Mus musculus Ntsr1 (Neurotensin receptor type 1)

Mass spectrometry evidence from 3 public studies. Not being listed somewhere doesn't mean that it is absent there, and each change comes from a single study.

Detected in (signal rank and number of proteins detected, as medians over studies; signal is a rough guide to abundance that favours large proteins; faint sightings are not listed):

- primary neurons  no. 4600 of 9200 (1 study)

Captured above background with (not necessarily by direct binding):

- APEX2-CDK3 proximity labeling vs control AAV — biotin-phenol proximity-labeled streptavidin pull-downs from AAV-infected primary mouse cortical neurons — 4.6× (n=3)
- PSD95 intrabody-TurboID vs control TurboID, AppNL-G-F mice, 6 months — biotinylated proteins captured from hippocampal CA1 pyramidal neurons of mice — quantified only in APP 6m PSD95 (n=4)
- PSD95-TurboID in stratum radiatum vs control TurboID — biotinylated proteins captured from hippocampal CA1 of mice — quantified only in Stratum radiatum (n=4)
- PSD95 intrabody-TurboID vs control TurboID — biotinylated proteins captured from hippocampal CA1 pyramidal neurons of mice — quantified only in PSD95-TurboID (n=4)

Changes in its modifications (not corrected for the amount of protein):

- S407+S409 phosphorylation (O88319): TrkC D240A;D242A knock-in vs wild type — cortex of 4-6 week-old mice — 1.6× lower (n=4)